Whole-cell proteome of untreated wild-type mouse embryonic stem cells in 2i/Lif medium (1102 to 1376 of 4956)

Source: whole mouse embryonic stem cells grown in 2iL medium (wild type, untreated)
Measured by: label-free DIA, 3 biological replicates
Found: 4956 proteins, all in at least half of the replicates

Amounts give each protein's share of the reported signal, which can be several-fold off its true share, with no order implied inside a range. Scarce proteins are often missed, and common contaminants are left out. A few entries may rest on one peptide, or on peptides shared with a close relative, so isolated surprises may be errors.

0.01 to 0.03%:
gene_name,accession,description
Abhd12,Q99LR1,Lysophosphatidylserine lipase ABHD12
Abt1,Q9QYL7,Activator of basal transcription 1
Actr1a,P61164,Alpha-centractin
Adpgk,Q8VDL4,ADP-dependent glucokinase
Agfg1,Q8K2K6,Arf-GAP domain and FG repeat-containing protein 1
Ajuba,Q91XC0,LIM domain-containing protein ajuba
Aldh16a1,Q571I9,Aldehyde dehydrogenase family 16 member A1
Aldh4a1,Q8CHT0,"Delta-1-pyrroline-5-carboxylate dehydrogenase, mitochondrial"
Amacr,O09174,Alpha-methylacyl-CoA racemase
Ap1m1,P35585,AP-1 complex subunit mu-1
Apoo,Q9DCZ4,MICOS complex subunit Mic26
Arf4,P61750,ADP-ribosylation factor 4
Arhgap1,Q5FWK3,Rho GTPase-activating protein 1
Arid1a,A2BH40,AT-rich interactive domain-containing protein 1A
Arih2,Q9Z1K6,E3 ubiquitin-protein ligase ARIH2
Arl1,P61211,ADP-ribosylation factor-like protein 1
Arl6ip1,Q9JKW0,ADP-ribosylation factor-like protein 6-interacting protein 1
Arl8a,Q8VEH3,ADP-ribosylation factor-like protein 8A
Arpc1b,Q9WV32,Actin-related protein 2/3 complex subunit 1B
Arpc5l,Q9D898,Actin-related protein 2/3 complex subunit 5-like protein
Aspscr1,Q8VBT9,Tether containing UBX domain for GLUT4
Atad3a,Q925I1,ATPase family AAA domain-containing protein 3A
Aven,Q9D9K3,Cell death regulator Aven
Bag3,Q9JLV1,BAG family molecular chaperone regulator 3
Bop1,P97452,Ribosome biogenesis protein BOP1
Bri3bp,Q8BXV2,BRI3-binding protein
Calm1/Calm2/Calm3,P0DP26,Calmodulin-1
Calu,O35887,Calumenin
Cat,P24270,Catalase
Cbr1,P48758,Carbonyl reductase [NADPH] 1
Ccdc124,Q9D8X2,Coiled-coil domain-containing protein 124
Cdc73,Q8JZM7,Parafibromin
Cdk1,P11440,Cyclin-dependent kinase 1
Cdk11b,P24788,Cyclin-dependent kinase 11B
Chd8,Q09XV5,Chromodomain-helicase-DNA-binding protein 8
Ciapin1,Q8WTY4,Anamorsin
Clasp2,Q8BRT1,CLIP-associating protein 2
Clpb,Q60649,Mitochondrial disaggregase
Cnpy2,Q9QXT0,Protein canopy homolog 2
Coil,Q5SU73,Coilin
Cops7a,Q9CZ04,COP9 signalosome complex subunit 7a
Cpsf1,Q9EPU4,Cleavage and polyadenylation specificity factor subunit 1
Cpsf3,Q9QXK7,Cleavage and polyadenylation specificity factor subunit 3
Crkl,P47941,Crk-like protein
Crlf3,Q9Z2L7,Cytokine receptor-like factor 3
Csnk1a1,Q8BK63,Casein kinase I isoform alpha
Csnk2b,P67871,Casein kinase II subunit beta
Cttn,Q60598,Src substrate cortactin
Dcakd,Q8BHC4,Dephospho-CoA kinase domain-containing protein
Ddah2,Q99LD8,Putative hydrolase DDAH2
Ddx24,Q9ESV0,ATP-dependent RNA helicase DDX24
Dhx30,Q99PU8,ATP-dependent RNA helicase DHX30
Diaph1,O08808,Protein diaphanous homolog 1
Dlat,Q8BMF4,"Dihydrolipoyllysine-residue acetyltransferase component of pyruvate dehydrogenase complex, mitochondrial"
Dlst,Q9D2G2,"Dihydrolipoyllysine-residue succinyltransferase component of 2-oxoglutarate dehydrogenase complex, mitochondrial"
Dnaaf10,Q8BGF3,Dynein axonemal assembly factor 10
Dnpep,Q9Z2W0,Aspartyl aminopeptidase
Dppa2,Q9CWH0,Developmental pluripotency-associated protein 2
Ebna1bp2,Q9D903,Probable rRNA-processing protein EBP2
Echs1,Q8BH95,"Enoyl-CoA hydratase, mitochondrial"
Eed,Q921E6,Polycomb protein EED
Efl1,Q8C0D5,Elongation factor-like GTPase 1
Emc8,O70378,ER membrane protein complex subunit 8
Emg1,O35130,Ribosomal RNA small subunit methyltransferase NEP1
Epha4,Q03137,Ephrin type-A receptor 4
Esd,Q9R0P3,S-formylglutathione hydrolase
Exosc6,Q8BTW3,Exosome complex component MTR3
Exosc8,Q9D753,Exosome complex component RRP43
Ezh2,Q61188,Histone-lysine N-methyltransferase EZH2
F11r,O88792,Junctional adhesion molecule A
Faf1,P54731,FAS-associated factor 1
Faf2,Q3TDN2,FAS-associated factor 2
Fbxo15,Q9QZN0,F-box only protein 15
Fkbp8,O35465,Peptidyl-prolyl cis-trans isomerase FKBP8
Fkbp9,Q9Z247,Peptidyl-prolyl cis-trans isomerase FKBP9
Gcat,O88986,"2-amino-3-ketobutyrate coenzyme A ligase, mitochondrial"
Gldc,Q91W43,"Glycine dehydrogenase (decarboxylating), mitochondrial"
Gmppb,Q8BTZ7,Mannose-1-phosphate guanylyltransferase catalytic subunit beta
Gosr1,O88630,Golgi SNAP receptor complex member 1
Gpx4,O70325,Phospholipid hydroperoxide glutathione peroxidase GPX4
Grsf1,Q8C5Q4,G-rich sequence factor 1
Grwd1,Q810D6,Glutamate-rich WD repeat-containing protein 1
Gtf2b,P62915,Transcription initiation factor IIB
Gtf2f2,Q8R0A0,General transcription factor IIF subunit 2
Gtf3c3,Q3TMP1,"General transcription factor IIIC, polypeptide 3"
Guk1,Q64520,Guanylate kinase
H2ac20/Hist2h2aa1,Q64523,Histone H2A type 2-C
Hadha,Q8BMS1,"Trifunctional enzyme subunit alpha, mitochondrial"
Hdac2,P70288,Histone deacetylase 2
Hdgfl2,Q3UMU9,Hepatoma-derived growth factor-related protein 2
Herc4,Q6PAV2,Probable E3 ubiquitin-protein ligase HERC4
Hk1,P17710,Hexokinase-1
Hmgb1,P63158,High mobility group protein B1
Hnrnpf,Q9Z2X1,Heterogeneous nuclear ribonucleoprotein F
Hnrnpr,Q8VHM5,Heterogeneous nuclear ribonucleoprotein Q
Huwe1,Q7TMY8,E3 ubiquitin-protein ligase HUWE1
Iars2,Q8BIJ6,"Isoleucine--tRNA ligase, mitochondrial"
Impa1,O55023,Inositol monophosphatase 1
Impdh1,P50096,Inosine-5'-monophosphate dehydrogenase 1
Ints11,Q9CWS4,Integrator complex subunit 11
Ints2,Q80UK8,Integrator complex subunit 2
Iws1,Q8C1D8,Protein IWS1 homolog
Jade1,Q6ZPI0,Protein Jade-1
Kdm3a,Q6PCM1,Lysine-specific demethylase 3A
Khdc3,Q9CWU5,KH domain-containing protein 3
Kif13b,A0A286YCV9,Kinesin family member 13B
Kif5b,Q61768,Kinesin-1 heavy chain
Kifc5b,E9PUA5,Kinesin-like protein
Kpna1,Q60960,Importin subunit alpha-5
Lactb2,Q99KR3,Endoribonuclease LACTB2
Las1l,A2BE28,Ribosomal biogenesis protein LAS1L
Ldhb,P16125,L-lactate dehydrogenase B chain
Lima1,Q9ERG0,LIM domain and actin-binding protein 1
Lin7c,O88952,Protein lin-7 homolog C
Lsg1,Q3UM18,Large subunit GTPase 1 homolog
M1ap,Q9Z0E1,Meiosis 1 arrest protein
Mak16,Q8BGS0,Protein MAK16 homolog
Mcl1,P97287,Induced myeloid leukemia cell differentiation protein Mcl-1 homolog
Mdn1,A2ANY6,Midasin
Mfap1a/Mfap1b,C0HKD8,Microfibrillar-associated protein 1A
Mfge8,P21956,Lactadherin
Mlf2,Q99KX1,Myeloid leukemia factor 2
Mmtag2,Q99LX5,Multiple myeloma tumor-associated protein 2 homolog
Mov10,P23249,Putative helicase MOV-10
Mri1,Q9CQT1,Methylthioribose-1-phosphate isomerase
Mrps18b,Q99N84,Small ribosomal subunit protein mS40
Mrps23,Q8VE22,Small ribosomal subunit protein mS23
Mrps30,Q9D0G0,Large ribosomal subunit protein mL65
Mta1,Q8K4B0,Metastasis-associated protein MTA1
Mtco2,P00405,Cytochrome c oxidase subunit 2
Myo1c,Q9WTI7,Unconventional myosin-Ic
Nabp2,Q8R2Y9,SOSS complex subunit B1
Nampt,Q99KQ4,Nicotinamide phosphoribosyltransferase
Nap1l4,Q78ZA7,Nucleosome assembly protein 1-like 4
Ncapd2,Q8K2Z4,Condensin complex subunit 1
Ncbp1,Q3UYV9,Nuclear cap-binding protein subunit 1
Ndufa3,Q9CQ91,NADH dehydrogenase [ubiquinone] 1 alpha subcomplex subunit 3
Ndufs3,Q9DCT2,"NADH dehydrogenase [ubiquinone] iron-sulfur protein 3, mitochondrial"
Ndufv1,Q91YT0,"NADH dehydrogenase [ubiquinone] flavoprotein 1, mitochondrial"
Ngdn,Q9DB96,Neuroguidin
Nipsnap1,O55125,Protein NipSnap homolog 1
Nisch,Q80TM9,Nischarin
Nit2,Q9JHW2,Omega-amidase NIT2
Nmt2,O70311,Glycylpeptide N-tetradecanoyltransferase 2
Nploc4,P60670,Nuclear protein localization protein 4 homolog
Nufip2,Q5F2E7,FMR1-interacting protein NUFIP2
Numa1,E9Q7G0,Nuclear mitotic apparatus protein 1
Nup153,E9Q3G8,Nuclear pore complex protein Nup153
Nup155,Q99P88,Nuclear pore complex protein Nup155
Nup205,B9EJ54,Nucleoporin 205
Nup35,Q8R4R6,Nucleoporin NUP35
Nup54,Q8BTS4,Nuclear pore complex protein Nup54
Nup85,Q8R480,Nuclear pore complex protein Nup85
Ostc,Q78XF5,Oligosaccharyltransferase complex subunit OSTC
Oxsr1,Q6P9R2,Serine/threonine-protein kinase OSR1
Pak1ip1,Q9DCE5,p21-activated protein kinase-interacting protein 1
Pebp1,P70296,Phosphatidylethanolamine-binding protein 1
Pgam5,Q8BX10,"Serine/threonine-protein phosphatase PGAM5, mitochondrial"
Pgls,Q9CQ60,6-phosphogluconolactonase
Pgm2,Q7TSV4,Phosphopentomutase
Pgrmc2,Q80UU9,Membrane-associated progesterone receptor component 2
Phlda3,Q9WV95,Pleckstrin homology-like domain family A member 3
Pias4,Q9JM05,E3 SUMO-protein ligase PIAS4
Pin4,Q9CWW6,Peptidyl-prolyl cis-trans isomerase NIMA-interacting 4
Plpbp,Q9Z2Y8,Pyridoxal phosphate homeostasis protein
Pmpcb,Q9CXT8,Mitochondrial-processing peptidase subunit beta
Pola1,P33609,DNA polymerase alpha catalytic subunit
Pold1,P52431,DNA polymerase delta catalytic subunit
Pold3,Q9EQ28,DNA polymerase delta subunit 3
Poldip3,Q8BG81,Polymerase delta-interacting protein 3
Polr1d,P97304,DNA-directed RNA polymerases I and III subunit RPAC2
Polr2b,Q8CFI7,DNA-directed RNA polymerase II subunit RPB2
Polr2l,P62876,"DNA-directed RNA polymerases I, II, and III subunit RPABC5"
Ppcs,Q8VDG5,Phosphopantothenate--cysteine ligase
Ppih,Q9D868,Peptidyl-prolyl cis-trans isomerase H
Ppp2r5d,Q7TNL5,Serine/threonine-protein phosphatase 2A 56 kDa regulatory subunit
Ppp4r3a,Q6P2K6,Serine/threonine-protein phosphatase 4 regulatory subunit 3A
Prpf31,Q8CCF0,U4/U6 small nuclear ribonucleoprotein Prp31
Prpsap2,Q8R574,Phosphoribosyl pyrophosphate synthase-associated protein 2
Psmd6,Q99JI4,26S proteasome non-ATPase regulatory subunit 6
Psme4,Q5SSW2,Proteasome activator complex subunit 4
Ptk7,Q8BKG3,Inactive tyrosine-protein kinase 7
Ptpa,P58389,Serine/threonine-protein phosphatase 2A activator
Ptpn6,P29351,Tyrosine-protein phosphatase non-receptor type 6
Pum3,Q8BKS9,Pumilio homolog 3
Pus1,Q9WU56,Pseudouridylate synthase 1 homolog
Pwp1,Q99LL5,Periodic tryptophan protein 1 homolog
Pwp2,Q8BU03,Periodic tryptophan protein 2 homolog
Pycr2,Q922Q4,Pyrroline-5-carboxylate reductase 2
Qtrt1,Q9JMA2,Queuine tRNA-ribosyltransferase catalytic subunit 1
Rab4a,P56371,Ras-related protein Rab-4A
Racgap1,Q9WVM1,Rac GTPase-activating protein 1
Rad50,P70388,DNA repair protein RAD50
Rap1b,Q99JI6,Ras-related protein Rap-1b
Rbm10,Q99KG3,RNA-binding protein 10
Rbm17,Q8JZX4,Splicing factor 45
Rbm25,B2RY56,RNA-binding protein 25
Rbm34,Q8C5L7,RNA-binding protein 34
Rdx,P26043,Radixin
Rfc4,Q99J62,Replication factor C subunit 4
Rif1,Q6PR54,Telomere-associated protein RIF1
Rnf2,Q9CQJ4,E3 ubiquitin-protein ligase RING2
Rngtt,O55236,mRNA-capping enzyme
Rnmt,Q9D0L8,mRNA cap guanine-N(7) methyltransferase
Rpa3,Q9CQ71,Replication protein A 14 kDa subunit
Rpap1,Q80TE0,RNA polymerase II-associated protein 1
Rpf2,Q9JJ80,Ribosome production factor 2 homolog
Rrm2,P11157,Ribonucleoside-diphosphate reductase subunit M2
RtcA,Q9D7H3,RNA 3'-terminal phosphate cyclase
Sall4,Q8BX22,Sal-like protein 4
Samhd1,Q60710,Deoxynucleoside triphosphate triphosphohydrolase SAMHD1
Sart3,Q9JLI8,"Spliceosome associated factor 3, U4/U6 recycling protein"
Sec13,Q9D1M0,Protein SEC13 homolog
Septin9,Q80UG5,Septin-9
Serpinb1a,Q9D154,Leukocyte elastase inhibitor A
Sgo2a,Q7TSY8,Shugoshin 2A
Sin3a,Q60520,Paired amphipathic helix protein Sin3a
Slc25a1,Q8JZU2,"Tricarboxylate transport protein, mitochondrial"
Slc29a1,Q9JIM1,Equilibrative nucleoside transporter 1
Slx9,P58468,Ribosome biogenesis protein SLX9 homolog
Smad2,Q62432,Mothers against decapentaplegic homolog 2
Smarca4,Q3TKT4,SWI/SNF-related matrix-associated actin-dependent regulator of chromatin subfamily A member 4
Smc1a,Q9CU62,Structural maintenance of chromosomes protein 1A
Smndc1,Q8BGT7,Survival of motor neuron-related-splicing factor 30
Sntb2,Q61235,Beta-2-syntrophin
Spag7,Q7TNE3,Sperm-associated antigen 7
Sptlc2,P97363,Serine palmitoyltransferase 2
Src,P05480,Proto-oncogene tyrosine-protein kinase Src
Srp54,P14576,Signal recognition particle subunit SRP54
Srp68,Q8BMA6,Signal recognition particle subunit SRP68
Ssbp1,Q8R2K3,Single-stranded DNA-binding protein
Ssr1,Q9CY50,Translocon-associated protein subunit alpha
Ssu72,Q9CY97,RNA polymerase II subunit A C-terminal domain phosphatase SSU72
Stmn2,P55821,Stathmin-2
Strap,Q9Z1Z2,Serine-threonine kinase receptor-associated protein
Sucla2,Q9Z2I9,"Succinate--CoA ligase [ADP-forming] subunit beta, mitochondrial"
Surf4,Q64310,Surfeit locus protein 4
Surf6,P70279,Surfeit locus protein 6
Sympk,Q80X82,Symplekin
Tbc1d13,Q8R3D1,TBC1 domain family member 13
Thrap3,Q569Z6,Thyroid hormone receptor-associated protein 3
Tial1,P70318,Nucleolysin TIAR
Timm13,P62075,Mitochondrial import inner membrane translocase subunit Tim13
Tle3,Q08122,Transducin-like enhancer protein 3
Tm9sf4,Q8BH24,Transmembrane 9 superfamily member 4
Tmed10,Q9D1D4,Transmembrane emp24 domain-containing protein 10
Tmem43,Q9DBS1,Transmembrane protein 43
Tmtc3,Q8BRH0,Protein O-mannosyl-transferase TMTC3
Tpd52,Q62393,Tumor protein D52
Tpm4,Q6IRU2,Tropomyosin alpha-4 chain
Trip13,Q3UA06,Pachytene checkpoint protein 2 homolog
Trir,Q9D735,Telomerase RNA component interacting RNase
Tsn,Q62348,Translin
Ttll12,Q3UDE2,Tubulin--tyrosine ligase-like protein 12
U2af1,Q9D883,Splicing factor U2AF 35 kDa subunit
Ubap2,Q91VX2,Ubiquitin-associated protein 2
Ube2d1,P61080,Ubiquitin-conjugating enzyme E2 D1
Ube2z,Q3UE37,Ubiquitin-conjugating enzyme E2 Z
Ugdh,O70475,UDP-glucose 6-dehydrogenase
Ugp2,Q91ZJ5,UTP--glucose-1-phosphate uridylyltransferase
Urod,P70697,Uroporphyrinogen decarboxylase
Usp15,Q8R5H1,Ubiquitin carboxyl-terminal hydrolase 15
Usp48,Q3V0C5,Ubiquitin carboxyl-terminal hydrolase 48
Vbp1,P61759,Prefoldin subunit 3
Vps16,Q920Q4,Vacuolar protein sorting-associated protein 16 homolog
Vps4b,P46467,Vacuolar protein sorting-associated protein 4B
Wasf2,Q8BH43,Actin-binding protein WASF2
Wdr36,Q3TA68,WD repeat domain 36
Wdr77,Q99J09,Methylosome protein WDR77
Wdr82,Q8BFQ4,WD repeat-containing protein 82
Xpo5,Q924C1,Exportin-5
Xrcc6,P23475,X-ray repair cross-complementing protein 6
Zc3hav1,Q3UPF5,Zinc finger CCCH-type antiviral protein 1
Znf593,Q9DB42,Zinc finger protein 593
Zranb2,Q9R020,Zinc finger Ran-binding domain-containing protein 2